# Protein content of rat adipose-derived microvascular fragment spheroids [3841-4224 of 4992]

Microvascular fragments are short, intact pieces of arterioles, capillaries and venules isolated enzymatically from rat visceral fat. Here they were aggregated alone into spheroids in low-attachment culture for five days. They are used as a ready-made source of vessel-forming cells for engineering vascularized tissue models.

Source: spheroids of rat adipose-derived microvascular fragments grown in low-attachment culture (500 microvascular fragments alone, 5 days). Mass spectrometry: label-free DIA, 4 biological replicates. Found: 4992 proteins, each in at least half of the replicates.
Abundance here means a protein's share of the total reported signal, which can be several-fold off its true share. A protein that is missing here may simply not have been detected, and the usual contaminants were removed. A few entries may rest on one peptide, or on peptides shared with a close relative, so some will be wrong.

3841. SLIT-ROBO Rho GTPase-activating protein 2 (Srgap2) | 8.4 ppm
3842. Large ribosomal subunit protein uL22m (Mrpl22) | 8.4 ppm
3843. Matrix remodeling-associated protein 8 (Mxra8) | 8.4 ppm
3844. Hexosyltransferase (Chpf2) | 8.4 ppm
3845. Torsin (Tor1b) | 8.4 ppm
3846. F-box protein 38 (Fbxo38) | 8.4 ppm, seen in 3 of 4
3847. Mitochondrial import inner membrane translocase subunit Tim22 (Timm22) | 8.4 ppm
3848. Importin subunit alpha (Kpna2) | 8.4 ppm
3849. Cleavage stimulation factor subunit 1 (Cstf1) | 8.3 ppm
3850. tRNA (adenine(58)-N(1))-methyltransferase catalytic subunit TRMT61A (Trmt61a) | 8.3 ppm
3851. Glutaredoxin 5 (Glrx5) | 8.3 ppm
3852. Structural maintenance of chromosomes protein 3 (Smc3) | 8.3 ppm
3853. Uncharacterized protein (Wdr13) | 8.3 ppm
3854. Glyceraldehyde 3-phosphate dehydrogenase NAD(P) binding domain-containing protein (ENSRNOG00000068905) | 8.3 ppm
3855. TSR1, ribosome maturation factor (Tsr1) | 8.3 ppm
3856. Ubiquitin-conjugating enzyme E2O (Ube2o) | 8.3 ppm
3857. Sphingomyelin phosphodiesterase 4 (Smpd4) | 8.3 ppm
3858. mRNA export factor (Rae1) | 8.3 ppm
3859. Cysteine sulfinic acid decarboxylase (Csad) | 8.2 ppm
3860. Pleckstrin homology and RUN domain containing M2 (Plekhm2) | 8.2 ppm
3861. Peroxisomal biogenesis factor 19 (Pex19) | 8.2 ppm
3862. Rho GTPase activating protein 10 (Arhgap10) | 8.2 ppm, seen in 3 of 4
3863. NADH dehydrogenase [ubiquinone] iron-sulfur protein 7, mitochondrial (Ndufs7) | 8.2 ppm
3864. N-alpha-acetyltransferase 35, NatC auxiliary subunit (Naa35) | 8.2 ppm
3865. NADH dehydrogenase [ubiquinone] 1 beta subcomplex subunit 3 (LOC103690609) | 8.2 ppm
3866. SLAIN motif family, member 2 (Slain2) | 8.2 ppm
3867. Rab GTPase-binding effector protein 1 (Rabep1) | 8.2 ppm
3868. Cytosolic iron-sulfur assembly component 2B (Ciao2b) | 8.2 ppm, seen in 3 of 4
3869. SH2B adapter protein 1 (Sh2b1) | 8.2 ppm
3870. Serine/threonine-protein kinase N1 (Pkn1) | 8.2 ppm
3871. Serine/threonine-protein kinase TAO3 (Taok3) | 8.2 ppm
3872. Serine protease inhibitor A3N (Serpina3n) | 8.2 ppm
3873. AarF domain containing kinase 5 (Adck5) | 8.2 ppm
3874. Biogenesis of lysosome-related organelles complex-1 subunit 2 (Bloc1s2) | 8.2 ppm
3875. Pumilio RNA-binding family member 2 (Pum2) | 8.2 ppm, seen in 3 of 4
3876. Malonyl-CoA-acyl carrier protein transacylase (Mcat) | 8.2 ppm
3877. Drebrin (Dbn1) | 8.2 ppm
3878. Lanosterol 14-alpha demethylase (Cyp51a1) | 8.1 ppm, seen in 2 of 4
3879. MICOS complex subunit Mic25 (Chchd6) | 8.1 ppm
3880. Protein NDRG3 (Ndrg3) | 8.1 ppm
3881. Interferon-induced protein 35 (Ifi35) | 8.1 ppm
3882. SUZ RNA-binding domain-containing (Szrd1) | 8.1 ppm
3883. Conserved oligomeric Golgi complex subunit 4 (Cog4) | 8.1 ppm
3884. RNA-binding protein 10 (Rbm10) | 8.1 ppm
3885. Heme binding protein 1 (Hebp1) | 8 ppm
3886. EFR3 homolog A (Efr3a) | 8 ppm
3887. NAD kinase 2, mitochondrial (Nadk2) | 8 ppm
3888. 2'-5'-oligoadenylate synthase-like protein 1 (Oasl) | 8 ppm
3889. Fam134c protein (Retreg3) | 8 ppm
3890. DNA-directed RNA polymerase subunit (Polr2a) | 8 ppm
3891. BLOC-1-related complex subunit 6 (Borcs6) | 8 ppm
3892. Bystin (Bysl) | 8 ppm
3893. Calcium homeostasis endoplasmic reticulum protein (Cherp) | 8 ppm, seen in 3 of 4
3894. Murinoglobulin-1 (Mug1) | 8 ppm
3895. RAF proto-oncogene serine/threonine-protein kinase (Raf1) | 7.9 ppm
3896. COX assembly mitochondrial protein (Cmc2) | 7.9 ppm
3897. Proteasome maturation protein (Pomp) | 7.9 ppm
3898. Glycerol-3-phosphate acyltransferase 3 (Gpat3) | 7.9 ppm
3899. NBAS subunit of NRZ tethering complex (Nbas) | 7.9 ppm
3900. BCL2 interacting protein 2 (Bnip2) | 7.9 ppm
3901. Taxilin alpha (Txlna) | 7.9 ppm
3902. Family with sequence similarity 126, member A (Hycc1) | 7.9 ppm
3903. NFKB inhibitor interacting Ras-like 2 (Nkiras2) | 7.9 ppm
3904. Autophagy related 16-like 1 (Atg16l1) | 7.9 ppm
3905. Tyrosine--tRNA ligase, mitochondrial (Yars2) | 7.9 ppm
3906. non-specific serine/threonine protein kinase (Tp53rkb) | 7.9 ppm
3907. ELKS/Rab6-interacting/CAST family member 1 (Erc1) | 7.9 ppm
3908. Ubiquinol-cytochrome c reductase complex assembly factor 1 (Uqcc1) | 7.9 ppm
3909. Plexin domain containing 2 (Plxdc2) | 7.8 ppm, seen in 2 of 4
3910. N(alpha)-acetyltransferase 30, NatC catalytic subunit (Naa30) | 7.8 ppm
3911. ADP-ribosylation factor-related protein 1 (Arfrp1) | 7.8 ppm
3912. RAS related 2 (Rras2) | 7.8 ppm
3913. Cleavage and polyadenylation specific factor 3 (Cpsf3) | 7.8 ppm
3914. E3 ubiquitin-protein ligase (Ubr2) | 7.8 ppm
3915. Coiled-coil-helix-coiled-coil-helix domain containing 5 (Chchd5) | 7.8 ppm
3916. Syntaxin-binding protein 5 (Stxbp5) | 7.8 ppm
3917. tRNA pseudouridine(55) synthase (Pus10) | 7.8 ppm
3918. Ganglioside-induced differentiation-associated-protein 2 (Gdap2) | 7.8 ppm
3919. Sphingosine-1-phosphate phosphatase 1 (Sgpp1) | 7.8 ppm
3920. Hexosyltransferase (B3galt6) | 7.8 ppm
3921. Slit homolog 2 protein (Slit2) | 7.8 ppm
3922. DDB1 and CUL4 associated factor 7 (Dcaf7) | 7.8 ppm
3923. SWI/SNF related, matrix associated, actin dependent regulator of chromatin, subfamily a, member 5 (Smarca5) | 7.7 ppm
3924. Unc-93 homolog B1, TLR signaling regulator (Unc93b1) | 7.7 ppm
3925. U1 small nuclear ribonucleoprotein C (Snrpc) | 7.7 ppm
3926. Transmembrane protein with metallophosphoesterase domain (Tmppe) | 7.7 ppm
3927. Electrogenic sodium bicarbonate cotransporter 1 (Slc4a4) | 7.7 ppm, seen in 3 of 4
3928. Mitofusin-1 (Mfn1) | 7.7 ppm
3929. StAR-related lipid transfer protein 3 (Stard3) | 7.7 ppm
3930. Leucine-rich repeat-containing protein 57 (Lrrc57) | 7.7 ppm
3931. protein-serine/threonine phosphatase (Ctdp1) | 7.7 ppm
3932. Ubiquitin carboxyl-terminal hydrolase MINDY (Mindy3) | 7.7 ppm
3933. Target of myb1 like 2 membrane trafficking protein (Tom1l2) | 7.7 ppm
3934. Proteasome assembly chaperone 1 (Psmg1) | 7.7 ppm
3935. GRIP and coiled-coil domain containing 1 (Gcc1) | 7.6 ppm, seen in 3 of 4
3936. Family with sequence similarity 241 member B (Fam241b) | 7.6 ppm
3937. Beta 3-glucosyltransferase (B3glct) | 7.6 ppm, seen in 3 of 4
3938. Arf-GAP with SH3 domain, ANK repeat and PH domain-containing protein 1 (Asap1) | 7.6 ppm
3939. Anaphase-promoting complex subunit 5 (Anapc5) | 7.6 ppm
3940. Regulator of MON1-CCZ1 (Rmc1) | 7.6 ppm
3941. Large ribosomal subunit protein bL17m (Mrpl17) | 7.6 ppm
3942. Family with sequence similarity 219, member A (Fam219a) | 7.6 ppm
3943. Ribosomal RNA-processing protein 4 (Exosc2) | 7.6 ppm
3944. Endonuclease domain containing 1 (Endod1) | 7.6 ppm
3945. Pleckstrin homology domain containing B2 (Plekhb2) | 7.5 ppm
3946. Synaptosomal-associated protein 29 (Snap29) | 7.5 ppm
3947. Serine and arginine rich splicing factor 4 (Srsf4) | 7.5 ppm
3948. Cationic amino acid transporter 2 (Slc7a2) | 7.5 ppm
3949. Out at first protein homolog (Oaf) | 7.5 ppm
3950. tRNA (adenine(58)-N(1))-methyltransferase non-catalytic subunit TRM6 (Trmt6) | 7.5 ppm
3951. Selenoprotein P (Selenop) | 7.5 ppm
3952. Ras-related protein Rap-2 (Rap2a) | 7.4 ppm
3953. Signal transducing adapter molecule 2 (Stam2) | 7.4 ppm
3954. Protein CUSTOS (Custos) | 7.4 ppm
3955. alpha-1,2-Mannosidase (Man1a2) | 7.4 ppm
3956. Armadillo-like helical domain containing 3 (Armh3) | 7.4 ppm
3957. Zinc finger protein 330 (Zfp330) | 7.4 ppm
3958. Guanine nucleotide-binding protein G(i) subunit alpha-1 (Gnai1) | 7.4 ppm
3959. AlkB homolog 6 (Alkbh6) | 7.4 ppm
3960. BCL2 interacting protein 3 (Bnip3) | 7.4 ppm
3961. Small ribosomal subunit protein uS15m (Mrps15) | 7.4 ppm
3962. Uncharacterized protein C6orf136 homolog (Q6MG12) | 7.4 ppm, seen in 3 of 4
3963. ubiquitinyl hydrolase 1 (Usp24) | 7.4 ppm
3964. Rho GTPase activating protein 42 (Arhgap42) | 7.3 ppm, seen in 2 of 4
3965. GTPase IMAP family member 4 (Gimap4) | 7.3 ppm, seen in 3 of 4
3966. Sterile alpha motif domain containing 4B (Samd4b) | 7.3 ppm
3967. STAM binding protein-like 1 (Stambpl1) | 7.3 ppm
3968. polynucleotide adenylyltransferase (Tent5a) | 7.3 ppm, seen in 2 of 4
3969. Required for meiotic nuclear division 1 homolog (Rmnd1) | 7.3 ppm
3970. MMS19 nucleotide excision repair protein (Mms19) | 7.3 ppm
3971. Protein Abitram (Abitram) | 7.3 ppm
3972. Ras GTPase-activating protein 3 (Rasa3) | 7.3 ppm
3973. Serine and arginine rich splicing factor 10 (Srsf10) | 7.3 ppm
3974. Four and a half LIM domains protein 1 (Fhl1) | 7.3 ppm
3975. Parvin, beta (Parvb) | 7.3 ppm
3976. Armadillo repeat-containing protein 8 (Armc8) | 7.3 ppm
3977. Guanylate binding protein 4 (Gbp4) | 7.3 ppm
3978. Large ribosomal subunit protein mL40 (Mrpl40) | 7.3 ppm
3979. GRB10 interacting GYF protein 1 (Gigyf1) | 7.3 ppm
3980. Syntaxin 16 (Stx16) | 7.3 ppm
3981. Gasdermin A (Gsdma) | 7.3 ppm
3982. Disco-interacting protein 2 homolog B (Dip2b) | 7.2 ppm
3983. Sperm-associated antigen 7 (Spag7) | 7.2 ppm
3984. Complement component C1q receptor (Cd93) | 7.2 ppm
3985. Transmembrane protein 168 (Tmem168) | 7.2 ppm
3986. Phosphatidylinositol-3,4,5-trisphosphate-dependent Rac exchange factor 1 (Prex1) | 7.2 ppm
3987. Protein phosphatase 1 regulatory subunit 21 (Ppp1r21) | 7.2 ppm
3988. Endophilin-B2 (Sh3glb2) | 7.2 ppm
3989. Coiled-coil-helix-coiled-coil-helix domain containing 7 (Chchd7) | 7.2 ppm
3990. Kin of IRRE-like protein 1 (Kirrel1) | 7.1 ppm
3991. Conserved oligomeric Golgi complex subunit 1 (Cog1) | 7.1 ppm
3992. Rho GTPase-activating protein 35 (Arhgap35) | 7.1 ppm
3993. Methyltransferase like 9 (Mettl9) | 7.1 ppm
3994. Palmitoyltransferase ZDHHC3 (Zdhhc3) | 7.1 ppm
3995. Elongation of very long chain fatty acids protein 1 (Elovl1) | 7.1 ppm
3996. Renin receptor (Atp6ap2) | 7.1 ppm
3997. Spermatogenesis associated, serine-rich 2 (Spats2) | 7.1 ppm
3998. CD274 molecule (Cd274) | 7.1 ppm
3999. TRIO and F-actin binding protein (Triobp) | 7.1 ppm
4000. Insulin-like growth factor-binding protein complex acid labile subunit (Igfals) | 7.1 ppm, seen in 2 of 4
4001. RB binding protein 5, histone lysine methyltransferase complex subunit (Rbbp5) | 7.1 ppm
4002. 39S ribosomal protein L28, mitochondrial (Mrpl28) | 7 ppm
4003. Anaphase promoting complex subunit 1 (Anapc1) | 7 ppm
4004. RING-type E3 ubiquitin transferase (Zfp598) | 7 ppm
4005. serine--tRNA ligase (Sars2) | 7 ppm
4006. Fibronectin type III domain containing 3a (Fndc3a) | 7 ppm
4007. 1-acylglycerol-3-phosphate O-acyltransferase 6 (Lysophosphatidic acid acyltransferase, zeta) (Gpat4) | 7 ppm
4008. U1 small nuclear ribonucleoprotein 70 kDa (Snrnp70) | 7 ppm
4009. Furin (Furin) | 7 ppm, seen in 3 of 4
4010. Sodium/nucleoside cotransporter 2 (Slc28a2) | 7 ppm
4011. Heparan-alpha-glucosaminide N-acetyltransferase (Hgsnat) | 7 ppm
4012. TNF receptor-associated factor (Traf2) | 7 ppm
4013. Volume-regulated anion channel subunit LRRC8C (Lrrc8c) | 7 ppm
4014. Toll-like receptor 2 (Tlr2) | 7 ppm
4015. Kinesin-like protein KIF1B (Kif1b) | 7 ppm
4016. FAS-associated death domain protein (Fadd) | 7 ppm
4017. Mannan-binding lectin serine protease 1 (Masp1) | 6.9 ppm, seen in 3 of 4
4018. Negative elongation factor complex member A (Nelfa) | 6.9 ppm
4019. Homeobox protein cut-like 1 (Cux1) | 6.9 ppm
4020. Tubulin-specific chaperone cofactor E-like protein (Tbcel) | 6.9 ppm
4021. Phosphorylated CTD interacting factor 1 (Pcif1) | 6.9 ppm
4022. Large ribosomal subunit protein uL10m (Mrpl10) | 6.9 ppm
4023. D-3-phosphoglycerate dehydrogenase (Phgdh) | 6.9 ppm, seen in 3 of 4
4024. Regulator of microtubule dynamics protein 1 (Rmdn1) | 6.9 ppm, seen in 3 of 4
4025. Nibrin (Nbn) | 6.9 ppm
4026. Similar to chromosome 1 open reading frame 50 (C5h1orf50) | 6.9 ppm
4027. Microfibril associated protein 2 (Mfap2) | 6.9 ppm, seen in 3 of 4
4028. Thiopurine S-methyltransferase (Tpmt) | 6.9 ppm
4029. Nuclear distribution protein nudE-like 1 (Ndel1) | 6.9 ppm, seen in 3 of 4
4030. Pcyox1l protein (Pcyox1l) | 6.9 ppm
4031. Protein arginine methyltransferase NDUFAF7, mitochondrial (Ndufaf7) | 6.9 ppm
4032. Activating signal cointegrator 1 complex subunit 3 (Ascc3) | 6.8 ppm
4033. Dymeclin (Dym) | 6.8 ppm
4034. Paired immunoglobulin-like type 2 receptor alpha-like (Pilra) | 6.8 ppm
4035. COP9 signalosome subunit 7B (Cops7b) | 6.8 ppm
4036. Deoxyuridine 5'-triphosphate nucleotidohydrolase (Dut) | 6.8 ppm, seen in 3 of 4
4037. BolA family member 3 (Bola3) | 6.8 ppm
4038. RNA polymerase II-associated protein 3 (Rpap3) | 6.8 ppm
4039. Nucleoporin 205 (Nup205) | 6.7 ppm
4040. CD55 molecule (Cromer blood group) (Cd55) | 6.7 ppm
4041. Heat shock protein family A (Hsp70) member 12A (Hspa12a) | 6.7 ppm
4042. Guanine nucleotide-binding protein G(I)/G(S)/G(T) subunit beta-1 (ENSRNOG00000069813) | 6.7 ppm
4043. Mitochondrial ribosomal protein S33 (Mrps33) | 6.7 ppm
4044. NADH dehydrogenase [ubiquinone] iron-sulfur protein 4, mitochondrial (Ndufs4) | 6.7 ppm, seen in 2 of 4
4045. Kelch-like protein 22 (Klhl22) | 6.7 ppm
4046. B-TFIID TATA-box binding protein associated factor 1 (Btaf1) | 6.7 ppm
4047. DNA topoisomerase 2 (Top2b) | 6.7 ppm
4048. Replication protein A 32 kDa subunit (Rpa2) | 6.7 ppm
4049. Toll-like receptor 3 (Tlr3) | 6.7 ppm
4050. Peptide deformylase (Pdf) | 6.7 ppm
4051. 3 beta-hydroxysteroid dehydrogenase type 7 (Hsd3b7) | 6.7 ppm
4052. Protein kinase C epsilon type (Prkce) | 6.7 ppm, seen in 2 of 4
4053. Ethanolamine-phosphate cytidylyltransferase (Pcyt2) | 6.7 ppm
4054. Hexosyltransferase (Chpf) | 6.6 ppm
4055. NADH-ubiquinone oxidoreductase chain 3 (Mt-nd3) | 6.6 ppm
4056. Mitochondrial ribosomal protein S21 (Mrps21) | 6.6 ppm
4057. Adipose-secreted signaling protein (Adissp) | 6.6 ppm
4058. DDB1 and CUL4 associated factor 1 (Dcaf1) | 6.6 ppm
4059. Methylsterol monooxygenase 1 (Msmo1) | 6.6 ppm
4060. Sprouty RTK signaling antagonist 4 (Spry4) | 6.6 ppm
4061. Phosphatidylinositol 4,5-bisphosphate 3-kinase catalytic subunit alpha isoform (Pik3ca) | 6.6 ppm
4062. Transmembrane protein 87B (Tmem87b) | 6.6 ppm, seen in 3 of 4
4063. STAM-binding protein (Stambp) | 6.6 ppm
4064. Interleukin-1 receptor accessory protein (Il1rap) | 6.6 ppm, seen in 2 of 4
4065. ATP-binding cassette sub-family C member 3 (Abcc3) | 6.5 ppm
4066. Ubiquinol-cytochrome-c reductase complex assembly factor 2 (Uqcc2) | 6.5 ppm
4067. Synaptojanin-1 (Synj1) | 6.5 ppm
4068. Mitochondrial sodium/calcium exchanger protein (Slc8b1) | 6.5 ppm, seen in 3 of 4
4069. Intraflagellar transport 20 (Ift20) | 6.5 ppm, seen in 3 of 4
4070. Nuclear factor 1 A-type (Nfia) | 6.5 ppm
4071. hyaluronoglucosaminidase (Cemip) | 6.5 ppm
4072. Cytochrome b-245, beta polypeptide (Cybb) | 6.5 ppm
4073. Pre-rRNA-processing protein TSR2 homolog (Tsr2) | 6.5 ppm
4074. Acetyl-CoA carboxylase 1 (Acaca) | 6.5 ppm
4075. Nucleoporin p58/p45 (Nup58) | 6.5 ppm
4076. Glutamine-rich 1 (Qrich1) | 6.5 ppm
4077. Pleckstrin homology-like domain family A member 3 (Phlda3) | 6.5 ppm
4078. Interleukin-1 receptor-associated kinase 4 (Irak4) | 6.5 ppm
4079. Solute carrier family 4 member 1 adaptor protein (Slc4a1ap) | 6.4 ppm
4080. Microtubule-actin cross-linking factor 1 (Macf1) | 6.4 ppm
4081. Reactive oxygen species modulator 1 (Romo1) | 6.4 ppm
4082. Diphthine--ammonia ligase (Dph6) | 6.4 ppm
4083. Nuclear pore complex protein Nup98-Nup96 (Nup98) | 6.4 ppm, seen in 3 of 4
4084. CCM2 scaffold protein (Ccm2) | 6.4 ppm, seen in 3 of 4
4085. ER lumen protein-retaining receptor 1 (Kdelr1) | 6.4 ppm
4086. Pre-mRNA 3'-end-processing factor FIP1 (Fip1l1) | 6.4 ppm
4087. Amino acid transporter (Slc1a4) | 6.4 ppm
4088. Kynurenine--oxoglutarate transaminase 3 (Kyat3) | 6.4 ppm
4089. RALBP1 associated Eps domain containing 1 (Reps1) | 6.4 ppm
4090. Epithelial membrane protein 3 (Emp3) | 6.4 ppm
4091. 85/88 kDa calcium-independent phospholipase A2 (Pla2g6) | 6.3 ppm
4092. E3 ubiquitin-protein ligase PPP1R11 (Ppp1r11) | 6.3 ppm
4093. F-box/LRR-repeat protein 20 (Fbxl20) | 6.3 ppm
4094. Motile sperm domain containing 2 (Mospd2) | 6.3 ppm
4095. Mtr4 exosome RNA helicase (Mtrex) | 6.3 ppm
4096. Similar to importin 11 (Ipo11-ps1) | 6.3 ppm, seen in 3 of 4
4097. Chondroadherin (Chad) | 6.3 ppm
4098. Spermine synthase, pseudogene 1 (Sms-ps2) | 6.3 ppm
4099. 45 kDa calcium-binding protein (Sdf4) | 6.3 ppm, seen in 2 of 4
4100. Diphosphoinositol polyphosphate phosphohydrolase 2 (Nudt4) | 6.3 ppm, seen in 2 of 4
4101. Mitogen-activated protein kinase kinase kinase kinase 5 (Map4k5) | 6.2 ppm
4102. Crystallin zeta like 1 (Cryzl1) | 6.2 ppm
4103. RBR-type E3 ubiquitin transferase (Rnf31) | 6.2 ppm
4104. NudC domain containing 3 (Nudcd3) | 6.2 ppm
4105. Microphthalmia-associated transcription factor (Mitf) | 6.2 ppm, seen in 3 of 4
4106. Transmembrane reductase CYB561D2 (Cyb561d2) | 6.2 ppm, seen in 2 of 4
4107. Target of rapamycin complex subunit LST8 (Mlst8) | 6.2 ppm, seen in 3 of 4
4108. Elongator complex protein 2 (Elp2) | 6.2 ppm
4109. Ubiquitin-associated protein 1 (Ubap1) | 6.2 ppm
4110. ATP-dependent RNA helicase (Ddx55) | 6.2 ppm, seen in 2 of 4
4111. LOC683983 protein (Nup43) | 6.2 ppm
4112. Acylphosphatase-2 (Acyp2) | 6.2 ppm
4113. ATP-dependent DNA/RNA helicase DHX36 (Dhx36) | 6.2 ppm, seen in 3 of 4
4114. Serine/threonine-protein phosphatase 2A 56 kDa regulatory subunit (Ppp2r5a) | 6.2 ppm
4115. LPS responsive beige-like anchor protein (Lrba) | 6.1 ppm
4116. Selenoprotein K (Selenok) | 6.1 ppm
4117. AVL9 cell migration associated (Avl9) | 6.1 ppm
4118. 3-keto-steroid reductase/17-beta-hydroxysteroid dehydrogenase 7 (Hsd17b7) | 6.1 ppm
4119. Sorting nexin-17 (Snx17) | 6.1 ppm
4120. Exocyst complex component (Exoc6b) | 6.1 ppm
4121. Sidoreflexin (Sfxn2) | 6.1 ppm, seen in 3 of 4
4122. NGFI-A-binding protein 1 (Nab1) | 6.1 ppm
4123. Mothers against decapentaplegic homolog 4 (Smad4) | 6.1 ppm
4124. Magnesium-dependent phosphatase 1 (Mdp1) | 6.1 ppm
4125. SNW domain-containing protein 1 (Snw1) | 6.1 ppm
4126. Pleckstrin homology-like domain family B member 1 (Phldb1) | 6.1 ppm
4127. Branched-chain alpha-ketoacid dehydrogenase kinase (Bckdk) | 6.1 ppm
4128. Mitochondrial intermediate peptidase (Mipep) | 6.1 ppm
4129. tRNA methyltransferase 10 homolog A (Trmt10a) | 6 ppm
4130. Pseudouridine synthase 7 (Pus7) | 6 ppm, seen in 2 of 4
4131. Polyprenal reductase (Srd5a3) | 6 ppm
4132. Pseudopodium-enriched atypical kinase 1 (Peak1) | 6 ppm
4133. Nudix hydrolase 14 (Nudt14) | 6 ppm
4134. U4/U6 small nuclear ribonucleoprotein Prp31 (Prpf31) | 6 ppm
4135. Phosphatidylserine synthase 1 (Ptdss1) | 6 ppm
4136. Metaxin (Mtx3) | 6 ppm
4137. Alpha-ketoglutarate-dependent dioxygenase alkB homolog 3 (Alkbh3) | 6 ppm
4138. Syndetin (Vps50) | 6 ppm
4139. Bifunctional arginine demethylase and lysyl-hydroxylase JMJD6 (Jmjd6) | 6 ppm
4140. Large ribosomal subunit protein uL30m (Mrpl30) | 5.9 ppm
4141. 15 kDa interferon-responsive protein-like (LOC102547850) | 5.9 ppm
4142. 5-aminolevulinate synthase, non-specific, mitochondrial (Alas1) | 5.9 ppm, seen in 2 of 4
4143. Conserved oligomeric Golgi complex subunit 7 (Cog7) | 5.9 ppm
4144. Thymidine kinase 2 (Tk2) | 5.9 ppm, seen in 3 of 4
4145. tRNA-dihydrouridine(47) synthase [NAD(P)(+)]-like (Dus3l) | 5.9 ppm
4146. Brefeldin A-inhibited guanine nucleotide-exchange protein 1 (Arfgef1) | 5.9 ppm
4147. Tensin 2 (Tns2) | 5.9 ppm, seen in 3 of 4
4148. CDKN2A-interacting protein (Cdkn2aip) | 5.9 ppm
4149. NIF3-like protein 1 (Nif3l1) | 5.9 ppm
4150. Nidogen-2 (Nid2) | 5.9 ppm
4151. Reticulon 4 interacting protein 1 (Rtn4ip1) | 5.9 ppm
4152. procollagen-proline 3-dioxygenase (Gpr162) | 5.8 ppm, seen in 2 of 4
4153. CMP-N-acetylneuraminate-beta-galactosamide-alpha-2,3-sialyltransferase 4 (St3gal4) | 5.8 ppm
4154. Myeloid differentiation primary response protein MyD88 (Myd88) | 5.8 ppm
4155. Dehydrogenase/reductase SDR family member 4 (Dhrs4) | 5.8 ppm, seen in 3 of 4
4156. tRNA methyltransferase 10 homolog C (Trmt10c) | 5.8 ppm
4157. Transcription factor Sp1 (Sp1) | 5.8 ppm
4158. E3 ubiquitin protein ligase (Rnf20) | 5.8 ppm
4159. Integrin subunit alpha X (Itgax) | 5.7 ppm
4160. DnaJ heat shock protein family (Hsp40) member C9 (Dnajc9) | 5.7 ppm, seen in 3 of 4
4161. Receptor interacting serine/threonine kinase 1 (Ripk1) | 5.7 ppm, seen in 3 of 4
4162. Palladin (Palld) | 5.7 ppm
4163. 60S ribosomal export protein NMD3 (Nmd3) | 5.7 ppm
4164. Threonylcarbamoyl-AMP synthase (Yrdc) | 5.7 ppm
4165. Negative elongation factor E (Nelfe) | 5.7 ppm
4166. 39S ribosomal protein L51, mitochondrial (Mrpl51) | 5.7 ppm, seen in 3 of 4
4167. Signal transducer and activator of transcription (Stat2) | 5.7 ppm
4168. Nucleoprotein TPR (Tpr) | 5.7 ppm
4169. G protein subunit alpha 14 (Gna14) | 5.7 ppm
4170. Glycylpeptide N-tetradecanoyltransferase (Nmt2) | 5.6 ppm
4171. Phosphatidylinositol 3-kinase catalytic subunit type 3 (Pik3c3) | 5.6 ppm
4172. Zinc finger, C2HC-type containing 1A (Zc2hc1a) | 5.6 ppm, seen in 3 of 4
4173. Sorting nexin-15 (Snx15) | 5.6 ppm, seen in 3 of 4
4174. U6 snRNA-associated Sm-like protein LSm5 (Lsm5) | 5.6 ppm
4175. Ral GTPase-activating protein subunit beta (Ralgapb) | 5.6 ppm
4176. Bq135360 (Saal1) | 5.6 ppm
4177. Neuronal calcium sensor 1 (Ncs1) | 5.6 ppm
4178. Lysophosphatidylcholine acyltransferase 1 (Lpcat1) | 5.6 ppm, seen in 3 of 4
4179. Uridine-cytidine kinase (Uck1) | 5.6 ppm
4180. Ubiquitin-like protein ATG12 (Atg12) | 5.5 ppm
4181. Mitoferrin-1 (Slc25a37) | 5.5 ppm, seen in 3 of 4
4182. Leucine-rich repeat-containing protein 41 (Lrrc41) | 5.5 ppm
4183. CLIP-associating protein 2 (Clasp2) | 5.5 ppm
4184. Phosphatidylinositol 4-phosphate 5-kinase type-1 alpha (Pip5k1a) | 5.5 ppm
4185. Autophagy related 2A (Atg2a) | 5.5 ppm
4186. F-box protein 4 (Fbxo4) | 5.5 ppm
4187. Interferon regulatory factor 2 binding protein 1 (Irf2bp1) | 5.5 ppm
4188. Nucleoporin 37 (Nup37) | 5.5 ppm
4189. Cytokine receptor-like factor 3 (Crlf3) | 5.5 ppm
4190. Family with sequence similarity 8, member A1 (Fam8a1) | 5.5 ppm
4191. Ig-like domain-containing protein (ENSRNOG00000062682) | 5.5 ppm
4192. Mitochondrial ribosomal protein S18A (Mrps18a) | 5.5 ppm
4193. Sacsin molecular chaperone (Sacs) | 5.5 ppm, seen in 2 of 4
4194. Kynurenine/alpha-aminoadipate aminotransferase, mitochondrial (Aadat) | 5.5 ppm, seen in 2 of 4
4195. Fatty acyl-CoA reductase 1 (Far1) | 5.5 ppm
4196. Phosphofurin acidic cluster sorting protein 1 (Pacs1) | 5.5 ppm, seen in 2 of 4
4197. Enhancer of mRNA-decapping protein 3 (Edc3) | 5.5 ppm
4198. TNFAIP3 interacting protein 1 (Tnip1) | 5.5 ppm
4199. Amphoterin-induced protein 1 (Amigo1) | 5.5 ppm, seen in 3 of 4
4200. RNA-binding protein 4B (Rbm4b) | 5.5 ppm
4201. Insulin receptor (Insr) | 5.4 ppm
4202. Transmembrane protein 181 (Tmem181) | 5.4 ppm, seen in 3 of 4
4203. TNF alpha induced protein 8 (Tnfaip8) | 5.4 ppm
4204. Interferon-induced protein with tetratricopeptide repeats 1 (Ifit1) | 5.4 ppm, seen in 2 of 4
4205. Ubiquitin-like 7 (Ubl7) | 5.4 ppm
4206. Protein kinase C and casein kinase substrate in neurons 3 (Pacsin3) | 5.4 ppm, seen in 3 of 4
4207. Mago homolog B, exon junction complex subunit (Magohb) | 5.4 ppm
4208. Small integral membrane protein 26 (Smim26) | 5.4 ppm
4209. Dynactin subunit 6 (Dctn6) | 5.4 ppm, seen in 3 of 4
4210. Large ribosomal subunit protein eL21 (Rpl21) | 5.4 ppm, seen in 2 of 4
4211. Rho GTPase activating protein 18 (Arhgap18) | 5.3 ppm, seen in 3 of 4
4212. Ribosome quality control complex subunit TCF25 (Tcf25) | 5.3 ppm
4213. Unconventional myosin-VI (Myo6) | 5.3 ppm
4214. Solute carrier family 26 member 11 (Slc26a11) | 5.3 ppm
4215. Mesoderm-specific transcript homolog protein (Mest) | 5.3 ppm, seen in 3 of 4
4216. Acyl-coenzyme A thioesterase 8 (Acot8) | 5.3 ppm
4217. Zinc phosphodiesterase ELAC protein 2 (Elac2) | 5.3 ppm
4218. Glucoside xylosyltransferase 1 (Gxylt1) | 5.3 ppm
4219. Spermatogenesis-defective protein 39 homolog (Vipas39) | 5.3 ppm
4220. Sigma intracellular receptor 2 (Tmem97) | 5.3 ppm, seen in 3 of 4
4221. RNA helicase (Dhx16) | 5.3 ppm
4222. Poly(rC) binding protein 3 (Pcbp3) | 5.3 ppm
4223. Importin-13 (Ipo13) | 5.3 ppm, seen in 3 of 4
4224. Sperm antigen with calponin homology and coiled-coil domains 1 (Specc1) | 5.3 ppm, seen in 3 of 4